**His3 (Histone H3) in Drosophila melanogaster**

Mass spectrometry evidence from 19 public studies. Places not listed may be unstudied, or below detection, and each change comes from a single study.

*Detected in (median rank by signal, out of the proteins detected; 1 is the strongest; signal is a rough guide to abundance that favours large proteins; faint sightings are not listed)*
prepupa | rank 29 of 6900 (1 study)
larva | rank 69 of 5000 (1 study)
head | rank 100 of 5300 (3 studies, 39 to 820)
whole body | rank 250 of 4900 (2 studies, 130 to 370)
S2 cells (Drosophila melanogaster with Cricket paralysis virus) | rank 120 of 750 (2 studies, 4 to 230)
testis | rank 340 of 5700 (1 study)
S2 cells | rank 190 of 1400 (1 study)
midgut | rank 290 of 2400 (1 study)
flight muscle | rank 360 of 2200 (1 study)
S2R+ cells | rank 3000 of 4200 (1 study)

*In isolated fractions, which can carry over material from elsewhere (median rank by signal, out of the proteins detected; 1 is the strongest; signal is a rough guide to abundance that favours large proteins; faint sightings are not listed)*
Kc167 cells, nucleus | rank 1 of 3600 (1 study)
L2-4 cells, chromatin | rank 3 of 3400 (1 study)
L2-4 cells, final pellet | rank 3 of 3300 (1 study)
S2 cells, lipid droplets | rank 94 of 4100 (1 study)
L2-4 cells, cytoplasm | rank 88 of 3300 (1 study)
ovarian somatic cells, chromatin | rank 84 of 690 (1 study)
L2-4 cells, soluble nuclear extract | rank 220 of 3800 (1 study)
L2-4 cells, membranes | rank 230 of 3900 (1 study)
embryo, nuclear matrix | rank 260 of 1300 (1 study)

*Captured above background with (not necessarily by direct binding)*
ORC2-GFP pull-down vs Oregon R control pull-down — anti-GFP pull-downs from embryos of Drosophila melanogaster — 28-fold (n=3)
H2A.Z-FlagHA pull-down vs control pull-down — anti-FLAG pull-downs from Drosophila melanogaster ovaries — quantified only in H2A.Z bait (n=3)
double-stranded ISD vs single-stranded ISD DNA — nucleic acid affinity pull-downs from lysates of whole Drosophila melanogaster flies — 4.1-fold (n=3)